Effect of ginseng secondary saponins on sphingoid bases in the isoproterenol-injured rat heart

Rats were given ginseng total secondary saponins by gavage for four weeks, with isoproterenol injected on the last two days to induce myocardial injury. Their hearts were compared with those of rats that received isoproterenol alone. Secondary saponins are partly deglycosylated ginsenosides, the bioactive triterpenoid glycosides of ginseng.

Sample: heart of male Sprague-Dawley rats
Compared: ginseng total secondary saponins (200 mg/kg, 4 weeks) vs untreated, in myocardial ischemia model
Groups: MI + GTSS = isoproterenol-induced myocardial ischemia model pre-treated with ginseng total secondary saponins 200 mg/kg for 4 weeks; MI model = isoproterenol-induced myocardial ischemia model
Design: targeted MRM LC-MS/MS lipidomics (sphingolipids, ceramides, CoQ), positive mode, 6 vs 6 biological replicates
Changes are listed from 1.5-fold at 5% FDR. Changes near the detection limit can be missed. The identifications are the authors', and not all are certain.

Of 8 compounds compared, none was higher and 1 lower in “MI + GTSS” than in “MI model”.

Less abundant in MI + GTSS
Sph 18:0;O2 | 1.6-fold, 6/6 agree

Sphinganine, which rises in the heart after isoproterenol injury, is lower in saponin-pretreated hearts. The treated hearts resemble untreated, uninjured hearts in this respect.